Uncharacterized protein (At4g33120) in Arabidopsis thaliana

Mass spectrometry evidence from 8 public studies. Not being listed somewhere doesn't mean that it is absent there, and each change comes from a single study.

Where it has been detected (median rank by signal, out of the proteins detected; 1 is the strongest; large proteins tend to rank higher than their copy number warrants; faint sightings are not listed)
- root: rank 2000 of 7100 (4 studies, 350 to 3000)

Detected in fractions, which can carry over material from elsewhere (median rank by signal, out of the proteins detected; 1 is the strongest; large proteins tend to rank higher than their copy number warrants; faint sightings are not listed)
- seed, monosomes: rank 890 of 5900 (1 study)
- seed, polysomes: rank 1300 of 6400 (1 study)

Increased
- chromatin-enriched fraction of 5-day-old etiolated Arabidopsis thaliana al6 mutant seedling shoots | jasmonic acid vs control medium | quantified only in al6 JA (n=3)
- seeds of Arabidopsis thaliana accession Cvi-0 vs seeds of Arabidopsis thaliana accession Col-0 | Cvi-0 vs Col-0, freshly harvested seeds, monosomal fraction | quantified only in Cvi FH mono (n=3)
- seeds of Arabidopsis thaliana accession Cvi-0 vs seeds of Arabidopsis thaliana accession Col-0 | Cvi-0 vs Col-0, imbibed seeds, monosomal fraction | 5.8× (n=3)
- seeds of Arabidopsis thaliana accession Cvi-0 vs seeds of Arabidopsis thaliana accession Col-0 | Cvi-0 vs Col-0, imbibed seeds, polysomal fraction | 4.6× (n=3)
- Arabidopsis thaliana Col-0 plants | carbon starvation vs control with carbon | 1.7× (n=4)

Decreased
- whole seedlings of Arabidopsis thaliana Col-0 grown 3 days in the dark | 72 h white light vs 0 h (etiolated) | 6.7× (n=3)